GMPPB (GDP-mannose pyrophosphorylase B), Oryctolagus cuniculus [G1SN09]

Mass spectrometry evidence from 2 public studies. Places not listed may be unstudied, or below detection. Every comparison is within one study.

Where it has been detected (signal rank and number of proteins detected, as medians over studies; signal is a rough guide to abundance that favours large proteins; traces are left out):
• liver (Oryctolagus cuniculus with Rabbit haemorrhagic disease virus) | no. 550 of 1200 (1 study)
• liver | no. 650 of 1100 (1 study)
• heart left ventricle | no. 2500 of 4300 (1 study)